== Mus musculus Gm49510 (Predicted gene, 49510) ==

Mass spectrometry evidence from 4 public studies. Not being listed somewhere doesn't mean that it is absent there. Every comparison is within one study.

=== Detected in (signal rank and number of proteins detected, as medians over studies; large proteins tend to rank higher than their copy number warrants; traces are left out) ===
forebrain: rank 2600 of 7600 (1 study)
pancreatic epithelial cells: rank 3000 of 5400 (1 study)
striatum: rank 3600 of 7800 (1 study)

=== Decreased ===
quiescent primary lung fibroblasts from mice, grown to confluence in culture | 32 °C vs 37 °C, both in 350 mOsm/l medium | 1.6-fold (n=2)